## Gallus gallus CPSF3, Cleavage and polyadenylation specific factor 3

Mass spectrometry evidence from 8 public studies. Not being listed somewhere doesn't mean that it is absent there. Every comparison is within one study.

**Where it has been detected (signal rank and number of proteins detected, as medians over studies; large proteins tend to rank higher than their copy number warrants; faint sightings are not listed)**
- chondrogenic micromass culture  no. 1100 of 5900 (1 study)
- DT40 cells  no. 1400 of 5100 (2 studies, 1400 to 1500)
- midbrain  no. 2500 of 5800 (1 study)
- bursa of Fabricius (Gallus gallus with Reticuloendotheliosis virus)  no. 2700 of 5600 (1 study)
- liver  no. 3300 of 5300 (1 study)
- brain  no. 3700 of 6300 (1 study)

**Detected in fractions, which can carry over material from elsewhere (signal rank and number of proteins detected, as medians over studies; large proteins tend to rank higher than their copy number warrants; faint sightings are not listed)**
- DT40 cells, chromatin  no. 550 of 4200 (1 study)

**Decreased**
- day 15 vs day 1 of chondrogenic culture [chondrogenic micromass cultures from chicken embryonic limb bud chondroprogenitor cells]: 1.8x (n=3)

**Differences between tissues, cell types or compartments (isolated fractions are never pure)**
- migrasomes (collagen) vs cell body [Gallus gallus embryo cells]: 1.5x lower (n=3)
- migrasomes (trypsin) vs cell body [Gallus gallus embryo cells]: 1.4x lower (n=2)